**Rhizobium favelukesii secA – Protein translocase subunit SecA**

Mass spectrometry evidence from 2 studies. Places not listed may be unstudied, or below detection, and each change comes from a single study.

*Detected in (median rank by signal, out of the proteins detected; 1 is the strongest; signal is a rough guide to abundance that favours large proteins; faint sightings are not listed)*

cultured cells	#320 of 3300 (1 study)

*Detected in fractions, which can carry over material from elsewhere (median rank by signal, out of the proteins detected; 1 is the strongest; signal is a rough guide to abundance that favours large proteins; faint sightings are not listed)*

cultured cells, membranes	#43 of 2800 (1 study)
cultured cells, cytosol	#250 of 1800 (1 study)